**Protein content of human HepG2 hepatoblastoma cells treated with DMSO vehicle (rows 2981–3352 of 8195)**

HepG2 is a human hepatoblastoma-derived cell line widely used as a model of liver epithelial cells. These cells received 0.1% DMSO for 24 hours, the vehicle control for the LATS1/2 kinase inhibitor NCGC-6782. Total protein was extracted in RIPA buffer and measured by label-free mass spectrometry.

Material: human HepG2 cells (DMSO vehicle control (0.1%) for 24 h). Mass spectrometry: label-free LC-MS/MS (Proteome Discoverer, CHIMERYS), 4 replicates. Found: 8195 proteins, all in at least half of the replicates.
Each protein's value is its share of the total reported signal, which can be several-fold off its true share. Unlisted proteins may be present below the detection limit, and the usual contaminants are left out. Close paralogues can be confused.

- NAGA Alpha-N-acetylgalactosaminidase | 34 ppm
- IGF1R Insulin-like growth factor 1 receptor | 34 ppm
- ITPR1 Inositol 1,4,5-trisphosphate-gated calcium channel ITPR1 | 34 ppm
- COG5 Conserved oligomeric Golgi complex subunit 5 | 34 ppm
- UBE2Z Ubiquitin-conjugating enzyme E2 Z | 34 ppm
- NOL7 U3 small nucleolar RNA-associated protein NOL7 | 34 ppm
- HSD17B7 3-keto-steroid reductase/17-beta-hydroxysteroid dehydrogenase 7 | 34 ppm
- CPE Carboxypeptidase E | 34 ppm
- PCGF6 Polycomb group RING finger protein 6 | 34 ppm
- ABHD14B Putative protein-lysine deacylase ABHD14B | 34 ppm
- EIF4H Eukaryotic translation initiation factor 4H | 34 ppm
- ABCF3 ATP-binding cassette sub-family F member 3 | 34 ppm
- TXNDC11 Thioredoxin domain-containing protein 11 | 34 ppm
- GDAP1 Ganglioside-induced differentiation-associated protein 1 | 34 ppm
- HIRA Protein HIRA | 34 ppm
- TBC1D15 TBC1 domain family member 15 | 34 ppm
- TTC27 Tetratricopeptide repeat protein 27 | 34 ppm
- WDR70 WD repeat-containing protein 70 | 34 ppm
- FUT8 Alpha-(1,6)-fucosyltransferase | 34 ppm
- NSA2 Ribosome biogenesis protein NSA2 homolog | 33 ppm
- SEPTIN10 Septin-10 | 33 ppm
- PML Protein PML | 33 ppm
- CLDN1 Claudin-1 | 33 ppm
- LSM12 Protein LSM12 | 33 ppm
- CUTA Protein CutA | 33 ppm
- CLCN7 H(+)/Cl(-) exchange transporter 7 | 33 ppm
- MPI Mannose-6-phosphate isomerase | 33 ppm
- PRKCD Protein kinase C delta type | 33 ppm
- EXOC1 Exocyst complex component 1 | 33 ppm
- DNMBP Dynamin-binding protein | 33 ppm
- SLC29A1 Equilibrative nucleoside transporter 1 | 33 ppm
- WASHC5 WASH complex subunit 5 | 33 ppm
- MALSU1 Mitochondrial assembly of ribosomal large subunit protein 1 | 33 ppm
- CUL5 Cullin-5 | 33 ppm
- MRM1 rRNA methyltransferase 1, mitochondrial | 33 ppm
- WDR91 WD repeat-containing protein 91 | 33 ppm
- MED24 Mediator of RNA polymerase II transcription subunit 24 | 33 ppm
- PTRHD1 Putative peptidyl-tRNA hydrolase PTRHD1 | 33 ppm
- CD99 CD99 antigen | 33 ppm
- BCAT1 Branched-chain-amino-acid aminotransferase, cytosolic | 33 ppm
- MAPK14 Mitogen-activated protein kinase 14 | 33 ppm
- ACAD8 Isobutyryl-CoA dehydrogenase, mitochondrial | 33 ppm
- PDLIM7 PDZ and LIM domain protein 7 | 33 ppm
- PRPSAP2 Phosphoribosyl pyrophosphate synthase-associated protein 2 | 33 ppm
- RPF1 Ribosome production factor 1 | 33 ppm
- SYNE3 Nesprin-3 | 33 ppm
- XPNPEP3 Xaa-Pro aminopeptidase 3 | 33 ppm
- XRCC4 DNA repair protein XRCC4 | 33 ppm
- SPRYD7 SPRY domain-containing protein 7 | 33 ppm
- TMEM245 Transmembrane protein 245 | 33 ppm
- SFSWAP Splicing factor, suppressor of white-apricot homolog | 33 ppm
- SCFD2 Sec1 family domain-containing protein 2 | 33 ppm
- SUMF2 Inactive C-alpha-formylglycine-generating enzyme 2 | 33 ppm
- PIK3R4 Phosphoinositide 3-kinase regulatory subunit 4 | 33 ppm
- TUBGCP2 Gamma-tubulin complex component 2 | 33 ppm
- L2HGDH L-2-hydroxyglutarate dehydrogenase, mitochondrial | 33 ppm
- AGO2 Protein argonaute-2 | 33 ppm
- MPHOSPH6 M-phase phosphoprotein 6 | 33 ppm
- WASL Actin nucleation-promoting factor WASL | 33 ppm
- PLS1 Plastin-1 | 33 ppm
- LEO1 RNA polymerase-associated protein LEO1 | 33 ppm
- NT5DC3 5'-nucleotidase domain-containing protein 3 | 33 ppm
- ARID2 AT-rich interactive domain-containing protein 2 | 33 ppm
- ATPAF1 ATP synthase mitochondrial F1 complex assembly factor 1 | 33 ppm
- MARCHF5 E3 ubiquitin-protein ligase MARCHF5 | 33 ppm
- VKORC1 Vitamin K epoxide reductase complex subunit 1 | 33 ppm
- GRB7 Growth factor receptor-bound protein 7 | 32 ppm
- EIF2B2 Translation initiation factor eIF2B subunit beta | 32 ppm
- GLE1 mRNA export factor GLE1 | 32 ppm
- SCAMP2 Secretory carrier-associated membrane protein 2 | 32 ppm
- JPT2 Jupiter microtubule associated homolog 2 | 32 ppm
- ATG4B Cysteine protease ATG4B | 32 ppm
- GBA1 Lysosomal acid glucosylceramidase | 32 ppm
- RPS19BP1 Active regulator of SIRT1 | 32 ppm
- CLPTM1L Lipid scramblase CLPTM1L | 32 ppm
- C8orf82 UPF0598 protein C8orf82 | 32 ppm
- SMN1 Survival motor neuron protein | 32 ppm
- B3GAT3 Galactosylgalactosylxylosylprotein 3-beta-glucuronosyltransferase 3 | 32 ppm
- C2orf49 Ashwin | 32 ppm
- PTDSS1 Phosphatidylserine synthase 1 | 32 ppm
- RELA Transcription factor p65 | 32 ppm
- PNPLA6 Patatin-like phospholipase domain-containing protein 6 | 32 ppm
- COG1 Conserved oligomeric Golgi complex subunit 1 | 32 ppm
- KIF20B Kinesin-like protein KIF20B | 32 ppm
- PSMG1 Proteasome assembly chaperone 1 | 32 ppm
- PHF6 PHD finger protein 6 | 32 ppm
- SETD3 Actin-histidine N-methyltransferase | 32 ppm
- EPHX2 Bifunctional epoxide hydrolase 2 | 32 ppm
- COQ9 Ubiquinone biosynthesis protein COQ9, mitochondrial | 32 ppm
- MCTS1 Malignant T-cell-amplified sequence 1 | 32 ppm
- SLC27A4 Long-chain fatty acid transport protein 4 | 32 ppm
- PLCB1 1-phosphatidylinositol 4,5-bisphosphate phosphodiesterase beta-1 | 32 ppm
- HMGN1 Non-histone chromosomal protein HMG-14 | 32 ppm
- NELFA Negative elongation factor A | 32 ppm
- FCGRT IgG receptor FcRn large subunit p51 | 32 ppm
- IGSF8 Immunoglobulin superfamily member 8 | 32 ppm
- VAV2 Guanine nucleotide exchange factor VAV2 | 32 ppm
- NDUFAF5 Arginine-hydroxylase NDUFAF5, mitochondrial | 32 ppm
- NDUFB8 NADH dehydrogenase [ubiquinone] 1 beta subcomplex subunit 8, mitochondrial | 32 ppm
- ERBB3 Receptor tyrosine-protein kinase erbB-3 | 32 ppm
- GTF2H4 General transcription factor IIH subunit 4 | 32 ppm
- TPMT Thiopurine S-methyltransferase | 32 ppm
- RRP7A Ribosomal RNA-processing protein 7 homolog A | 32 ppm
- SLC38A3 Sodium-coupled neutral amino acid transporter 3 | 32 ppm
- FAM3C Protein FAM3C | 32 ppm
- ZYX Zyxin | 32 ppm
- TPM1 Tropomyosin alpha-1 chain | 32 ppm
- KIF2C Kinesin-like protein KIF2C | 32 ppm
- CFDP1 Craniofacial development protein 1 | 32 ppm
- ARHGEF7 Rho guanine nucleotide exchange factor 7 | 32 ppm
- GPD2 Glycerol-3-phosphate dehydrogenase, mitochondrial | 32 ppm
- MRPL57 Large ribosomal subunit protein mL63 | 32 ppm
- EIF2D Eukaryotic translation initiation factor 2D | 32 ppm
- CHD7 Chromodomain-helicase-DNA-binding protein 7 | 32 ppm
- MYL12B Myosin regulatory light chain 12B | 32 ppm
- GSTZ1 Maleylacetoacetate isomerase | 32 ppm
- SCAF1 Splicing factor, arginine/serine-rich 19 | 31 ppm
- ELMO2 Engulfment and cell motility protein 2 | 31 ppm
- CCDC22 Coiled-coil domain-containing protein 22 | 31 ppm
- NAA10 N-alpha-acetyltransferase 10 | 31 ppm
- TMEM230 Transmembrane protein 230 | 31 ppm
- USP3 Ubiquitin carboxyl-terminal hydrolase 3 | 31 ppm
- TRAPPC4 Trafficking protein particle complex subunit 4 | 31 ppm
- TCIRG1 V-type proton ATPase 116 kDa subunit a 3 | 31 ppm
- WDR48 WD repeat-containing protein 48 | 31 ppm
- SDC2 Syndecan-2 | 31 ppm
- FAM120B Constitutive coactivator of peroxisome proliferator-activated receptor gamma | 31 ppm
- TAF4 Transcription initiation factor TFIID subunit 4 | 31 ppm
- MEAK7 MTOR-associated protein MEAK7 | 31 ppm
- TASOR Protein TASOR | 31 ppm
- TBCE Tubulin-specific chaperone E | 31 ppm
- CDK2 Cyclin-dependent kinase 2 | 31 ppm
- TRIM47 E3 ubiquitin-protein ligase TRIM47 | 31 ppm
- HEPACAM Hepatic and glial cell adhesion molecule | 31 ppm
- GPATCH8 G patch domain-containing protein 8 | 31 ppm
- GTPBP1 GTP-binding protein 1 | 31 ppm
- TUBAL3 Tubulin alpha chain-like 3 | 31 ppm
- LIPA Lysosomal acid lipase/cholesteryl ester hydrolase | 31 ppm
- NXN Nucleoredoxin | 31 ppm
- LTN1 E3 ubiquitin-protein ligase listerin | 31 ppm
- ARFIP1 Arfaptin-1 | 31 ppm
- COG3 Conserved oligomeric Golgi complex subunit 3 | 31 ppm
- FRG1 Protein FRG1 | 31 ppm
- KDM2A Lysine-specific demethylase 2A | 31 ppm
- EPS8 Epidermal growth factor receptor kinase substrate 8 | 31 ppm
- OXCT1 Succinyl-CoA:3-ketoacid coenzyme A transferase 1, mitochondrial | 31 ppm
- PDAP1 28 kDa heat- and acid-stable phosphoprotein | 31 ppm
- KDM3B Lysine-specific demethylase 3B | 31 ppm
- JAK1 Tyrosine-protein kinase JAK1 | 31 ppm
- EHMT1 Histone-lysine N-methyltransferase EHMT1 | 31 ppm
- NAA35 N-alpha-acetyltransferase 35, NatC auxiliary subunit | 31 ppm
- PLXNB1 Plexin-B1 | 31 ppm
- WDR44 WD repeat-containing protein 44 | 31 ppm
- RIOX2 Ribosomal oxygenase 2 | 31 ppm
- PSMB2 Proteasome subunit beta type-2 | 31 ppm
- PFDN6 Prefoldin subunit 6 | 31 ppm
- GNE Bifunctional UDP-N-acetylglucosamine 2-epimerase/N-acetylmannosamine kinase | 31 ppm
- WTAP Pre-mRNA-splicing regulator WTAP | 31 ppm
- CLMN Calmin | 31 ppm
- ATP6V1D V-type proton ATPase subunit D | 31 ppm
- LRRC40 Leucine-rich repeat-containing protein 40 | 30 ppm
- EXTL3 Exostosin-like 3 | 30 ppm
- MT-ND4 NADH-ubiquinone oxidoreductase chain 4 | 30 ppm
- ERCC6L DNA excision repair protein ERCC-6-like | 30 ppm
- RB1 Retinoblastoma-associated protein | 30 ppm
- NDRG3 Protein NDRG3 | 30 ppm
- MEGF8 Multiple epidermal growth factor-like domains protein 8 | 30 ppm
- TOE1 Target of EGR1 protein 1 | 30 ppm
- COG6 Conserved oligomeric Golgi complex subunit 6 | 30 ppm
- PPCS Phosphopantothenate--cysteine ligase | 30 ppm
- RSPRY1 RING finger and SPRY domain-containing protein 1 | 30 ppm
- FNBP4 Formin-binding protein 4 | 30 ppm
- MBOAT7 Membrane-bound acylglycerophosphatidylinositol O-acyltransferase MBOAT7 | 30 ppm
- NUBP2 Cytosolic Fe-S cluster assembly factor NUBP2 | 30 ppm
- NIF3L1 NIF3-like protein 1 | 30 ppm
- PWP1 Periodic tryptophan protein 1 homolog | 30 ppm
- RCOR1 REST corepressor 1 | 30 ppm
- GGA2 ADP-ribosylation factor-binding protein GGA2 | 30 ppm
- CMBL Carboxymethylenebutenolidase homolog | 30 ppm
- PVR Poliovirus receptor | 30 ppm
- RBM7 RNA-binding protein 7 | 30 ppm
- TMEM11 Transmembrane protein 11, mitochondrial | 30 ppm
- TMEM41B Transmembrane protein 41B | 30 ppm
- ORC3 Origin recognition complex subunit 3 | 30 ppm
- ATXN2 Ataxin-2 | 30 ppm
- KRI1 Protein KRI1 homolog | 30 ppm
- RPA2 Replication protein A 32 kDa subunit | 30 ppm
- PON3 Serum paraoxonase/lactonase 3 | 30 ppm
- NT5C3A Cytosolic 5'-nucleotidase 3A | 30 ppm
- UPF2 Regulator of nonsense transcripts 2 | 30 ppm
- NOSIP Nitric oxide synthase-interacting protein | 30 ppm
- MYADM Myeloid-associated differentiation marker | 30 ppm
- EPS15 Epidermal growth factor receptor substrate 15 | 30 ppm
- DNAJC19 Mitochondrial import inner membrane translocase subunit TIM14 | 30 ppm
- RTN4IP1 NAD(P)H oxidoreductase RTN4IP1, mitochondrial | 30 ppm
- LLGL1 Lethal(2) giant larvae protein homolog 1 | 30 ppm
- CWF19L1 CWF19-like protein 1 | 30 ppm
- LYRM4 LYR motif-containing protein 4 | 30 ppm
- FADS1 Acyl-CoA (8-3)-desaturase | 30 ppm
- TMEM115 Transmembrane protein 115 | 30 ppm
- CAPNS1 Calpain small subunit 1 | 30 ppm
- BLMH Bleomycin hydrolase | 30 ppm
- ARHGEF2 Rho guanine nucleotide exchange factor 2 | 30 ppm
- CHD1 Chromodomain-helicase-DNA-binding protein 1 | 30 ppm
- ADPRS ADP-ribosylhydrolase ARH3 | 30 ppm
- RUSF1 RUS family member 1 | 30 ppm
- MT-ND5 NADH-ubiquinone oxidoreductase chain 5 | 30 ppm
- PLA2G15 Lysosomal phospholipase A and acyltransferase | 30 ppm
- STARD10 START domain-containing protein 10 | 30 ppm
- CHD8 Chromodomain-helicase-DNA-binding protein 8 | 30 ppm
- NACC1 Nucleus accumbens-associated protein 1 | 29 ppm
- KIF1C Kinesin-like protein KIF1C | 29 ppm
- CDCA8 Borealin | 29 ppm
- GRIPAP1 GRIP1-associated protein 1 | 29 ppm
- NDUFB1 NADH dehydrogenase [ubiquinone] 1 beta subcomplex subunit 1 | 29 ppm
- TRUB2 Pseudouridylate synthase TRUB2, mitochondrial | 29 ppm
- KIFC1 Kinesin-like protein KIFC1 | 29 ppm
- DNAJC1 DnaJ homolog subfamily C member 1 | 29 ppm
- SNIP1 Smad nuclear-interacting protein 1 | 29 ppm
- BRD3 Bromodomain-containing protein 3 | 29 ppm
- SUGCT Succinyl-CoA:glutarate CoA-transferase | 29 ppm
- SETD2 Histone-lysine N-methyltransferase SETD2 | 29 ppm
- AGFG2 Arf-GAP domain and FG repeat-containing protein 2 | 29 ppm
- TBC1D24 TBC1 domain family member 24 | 29 ppm
- VPS4B Vacuolar protein sorting-associated protein 4B | 29 ppm
- SPNS1 Protein spinster homolog 1 | 29 ppm
- BNIP1 Vesicle transport protein SEC20 | 29 ppm
- RRP36 Ribosomal RNA processing protein 36 homolog | 29 ppm
- CHCHD1 Small ribosomal subunit protein mS37 | 29 ppm
- LGALS8 Galectin-8 | 29 ppm
- EDEM3 ER degradation-enhancing alpha-mannosidase-like protein 3 | 29 ppm
- C2CD5 C2 domain-containing protein 5 | 29 ppm
- ROCK1 Rho-associated protein kinase 1 | 29 ppm
- BLVRB Flavin reductase (NADPH) | 29 ppm
- HAX1 HCLS1-associated protein X-1 | 29 ppm
- CBR4 3-oxoacyl-[acyl-carrier-protein] reductase | 29 ppm
- ACSS2 Acetyl-coenzyme A synthetase, cytoplasmic | 29 ppm
- COQ5 2-methoxy-6-polyprenyl-1,4-benzoquinol methylase, mitochondrial | 29 ppm
- PTK2 Focal adhesion kinase 1 | 29 ppm
- WASHC4 WASH complex subunit 4 | 29 ppm
- BTAF1 TATA-binding protein-associated factor 172 | 29 ppm
- TRMU Mitochondrial tRNA-specific 2-thiouridylase 1 | 29 ppm
- TUBB6 Tubulin beta-6 chain | 29 ppm
- AACS Acetoacetyl-CoA synthetase | 29 ppm
- STIL SCL-interrupting locus protein | 29 ppm
- FLVCR1 Choline/ethanolamine transporter FLVCR1 | 29 ppm
- COG2 Conserved oligomeric Golgi complex subunit 2 | 29 ppm
- SFXN4 Sideroflexin-4 | 29 ppm
- UBE4B Ubiquitin conjugation factor E4 B | 29 ppm
- NEK9 Serine/threonine-protein kinase Nek9 | 29 ppm
- DHX32 Putative pre-mRNA-splicing factor ATP-dependent RNA helicase DHX32 | 29 ppm
- NOTUM Palmitoleoyl-protein carboxylesterase NOTUM | 29 ppm
- SULT1A1 Sulfotransferase 1A1 | 29 ppm
- KAT7 Histone acetyltransferase KAT7 | 29 ppm
- NHERF2 Na(+)/H(+) exchange regulatory cofactor NHE-RF2 | 29 ppm
- NF1 Neurofibromin | 28 ppm
- SNX12 Sorting nexin-12 | 28 ppm
- PTDSS2 Phosphatidylserine synthase 2 | 28 ppm
- ITSN2 Intersectin-2 | 28 ppm
- ERGIC2 Endoplasmic reticulum-Golgi intermediate compartment protein 2 | 28 ppm
- PIP4K2A Phosphatidylinositol 5-phosphate 4-kinase type-2 alpha | 28 ppm
- ARSA Arylsulfatase A | 28 ppm
- TMA16 Translation machinery-associated protein 16 | 28 ppm
- RHEB GTP-binding protein Rheb | 28 ppm
- TMEM131 Transmembrane protein 131 | 28 ppm
- LYPLAL1 Lysophospholipase-like protein 1 | 28 ppm
- SRGAP2 SLIT-ROBO Rho GTPase-activating protein 2 | 28 ppm
- TRAPPC3 Trafficking protein particle complex subunit 3 | 28 ppm
- SDR39U1 Epimerase family protein SDR39U1 | 28 ppm
- SMARCAD1 SWI/SNF-related matrix-associated actin-dependent regulator of chromatin subfamily A containing DEAD/H box 1 | 28 ppm
- TRMT61B tRNA (adenine(58)-N(1))-methyltransferase, mitochondrial | 28 ppm
- YES1 Tyrosine-protein kinase Yes | 28 ppm
- LDHD Probable D-lactate dehydrogenase, mitochondrial | 28 ppm
- ANO10 Anoctamin-10 | 28 ppm
- MGRN1 E3 ubiquitin-protein ligase MGRN1 | 28 ppm
- HERC4 Probable E3 ubiquitin-protein ligase HERC4 | 28 ppm
- PRPF38B Pre-mRNA-splicing factor 38B | 28 ppm
- PTPMT1 Phosphatidylglycerophosphatase and protein-tyrosine phosphatase 1 | 28 ppm
- CD151 CD151 antigen | 28 ppm
- SCAF4 SR-related and CTD-associated factor 4 | 28 ppm
- CMSS1 Protein CMSS1 | 28 ppm
- RASA1 Ras GTPase-activating protein 1 | 28 ppm
- DNAJC5 DnaJ homolog subfamily C member 5 | 28 ppm
- UBASH3B Ubiquitin-associated and SH3 domain-containing protein B | 28 ppm
- IL6ST Interleukin-6 receptor subunit beta | 28 ppm
- BRCC3 Lys-63-specific deubiquitinase BRCC36 | 28 ppm
- GPD1L Glycerol-3-phosphate dehydrogenase 1-like protein | 28 ppm
- ETFDH Electron transfer flavoprotein-ubiquinone oxidoreductase, mitochondrial | 28 ppm
- NOP53 Ribosome biogenesis protein NOP53 | 28 ppm
- MRPS12 Small ribosomal subunit protein uS12m | 28 ppm
- ANAPC4 Anaphase-promoting complex subunit 4 | 28 ppm
- EXOC3 Exocyst complex component 3 | 28 ppm
- TBC1D20 TBC1 domain family member 20 | 28 ppm
- ARHGAP5 Rho GTPase-activating protein 5 | 28 ppm
- DERL1 Derlin-1 | 28 ppm
- GMFB Glia maturation factor beta | 28 ppm
- DCK Deoxycytidine kinase | 27 ppm
- TMEM109 Voltage-gated monoatomic cation channel TMEM109 | 27 ppm
- DCP1A mRNA-decapping enzyme 1A | 27 ppm
- PPP2R1B Serine/threonine-protein phosphatase 2A 65 kDa regulatory subunit A beta isoform | 27 ppm
- ACP2 Lysosomal acid phosphatase | 27 ppm
- ERC1 ELKS/Rab6-interacting/CAST family member 1 | 27 ppm
- MPZ Myelin protein P0 | 27 ppm
- NCBP2 Nuclear cap-binding protein subunit 2 | 27 ppm
- KIF1B Kinesin-like protein KIF1B | 27 ppm
- ARHGEF10L Rho guanine nucleotide exchange factor 10-like protein | 27 ppm
- EHMT2 Histone-lysine N-methyltransferase EHMT2 | 27 ppm
- MAP2K4 Dual specificity mitogen-activated protein kinase kinase 4 | 27 ppm
- REEP4 Receptor expression-enhancing protein 4 | 27 ppm
- ANKRD17 Ankyrin repeat domain-containing protein 17 | 27 ppm
- CRYBG1 Beta/gamma crystallin domain-containing protein 1 | 27 ppm
- MICU2 Calcium uptake protein 2, mitochondrial | 27 ppm
- ZNF622 Cytoplasmic 60S subunit biogenesis factor ZNF622 | 27 ppm
- NUDCD2 NudC domain-containing protein 2 | 27 ppm
- MVK Mevalonate kinase | 27 ppm
- SEPTIN8 Septin-8 | 27 ppm
- CENPE Centromere-associated protein E | 27 ppm
- EIPR1 EARP and GARP complex-interacting protein 1 | 27 ppm
- AP1S1 AP-1 complex subunit sigma-1A | 27 ppm
- ARHGEF28 Rho guanine nucleotide exchange factor 28 | 27 ppm
- TRMT5 tRNA (guanine(37)-N(1))-methyltransferase | 27 ppm
- SLC31A1 High affinity copper uptake protein 1 | 27 ppm
- APPL1 DCC-interacting protein 13-alpha | 27 ppm
- TMEM41A Transmembrane protein 41A | 27 ppm
- METTL15 12S rRNA N(4)-cytidine methyltransferase METTL15 | 27 ppm
- INTS6 Integrator complex subunit 6 | 27 ppm
- NRAS GTPase NRas | 27 ppm
- DCTN4 Dynactin subunit 4 | 27 ppm
- GINS1 DNA replication complex GINS protein PSF1 | 27 ppm
- TMX4 Thioredoxin-related transmembrane protein 4 | 27 ppm
- UBIAD1 UbiA prenyltransferase domain-containing protein 1 | 27 ppm
- CHAF1A Chromatin assembly factor 1 subunit A | 27 ppm
- RTCA RNA 3'-terminal phosphate cyclase | 27 ppm
- DCDC2 Doublecortin domain-containing protein 2 | 27 ppm
- ARMC6 Armadillo repeat-containing protein 6 | 27 ppm
- CADM4 Cell adhesion molecule 4 | 27 ppm
- GAS2 Growth arrest-specific protein 2 | 27 ppm
- TNKS1BP1 182 kDa tankyrase-1-binding protein | 27 ppm
- SLC19A1 Reduced folate transporter | 26 ppm
- ALG10 Dol-P-Glc:Glc(2)Man(9)GlcNAc(2)-PP-Dol alpha-1,2-glucosyltransferase | 26 ppm
- USP8 Ubiquitin carboxyl-terminal hydrolase 8 | 26 ppm
- ARGLU1 Arginine and glutamate-rich protein 1 | 26 ppm
- PIEZO1 Piezo-type mechanosensitive ion channel component 1 | 26 ppm
- CIAO1 Probable cytosolic iron-sulfur protein assembly protein CIAO1 | 26 ppm
- CHMP4B Charged multivesicular body protein 4b | 26 ppm
- C4BPA C4b-binding protein alpha chain | 26 ppm
- BEND3 BEN domain-containing protein 3 | 26 ppm
- SEPHS1 Selenide, water dikinase 1 | 26 ppm
- WDR55 WD repeat-containing protein 55 | 26 ppm
- NR2C2 Nuclear receptor subfamily 2 group C member 2 | 26 ppm
- MRPL35 Large ribosomal subunit protein bL35m | 26 ppm
- RBMX2 RNA-binding motif protein, X-linked 2 | 26 ppm
- JAG1 Protein jagged-1 | 26 ppm
- GCLM Glutamate--cysteine ligase regulatory subunit | 26 ppm
- AAR2 Protein AAR2 homolog | 26 ppm
- ALMS1 Centrosome-associated protein ALMS1 | 26 ppm
- ATP7B Copper-transporting ATPase 2 | 26 ppm
- SH3BP1 SH3 domain-binding protein 1 | 26 ppm
- KPNA1 Importin subunit alpha-5 | 26 ppm
- CD7 T-cell antigen CD7 | 26 ppm
- SCAF8 SR-related and CTD-associated factor 8 | 26 ppm
- MAN1B1 Endoplasmic reticulum mannosyl-oligosaccharide 1,2-alpha-mannosidase | 26 ppm
- WARS2 Tryptophan--tRNA ligase, mitochondrial | 26 ppm
- RIC8A Chaperone Ric-8A | 26 ppm
- H2BC20P Putative histone H2B type 2-C | 26 ppm
- NFAT5 Nuclear factor of activated T-cells 5 | 26 ppm
- RAB5A Ras-related protein Rab-5A | 26 ppm
- HSPBP1 Hsp70-binding protein 1 | 26 ppm
- MERTK Tyrosine-protein kinase Mer | 26 ppm
- ARFGAP3 ADP-ribosylation factor GTPase-activating protein 3 | 26 ppm
- RREB1 Ras-responsive element-binding protein 1 | 26 ppm
- PIK3C3 Phosphatidylinositol 3-kinase catalytic subunit type 3 | 26 ppm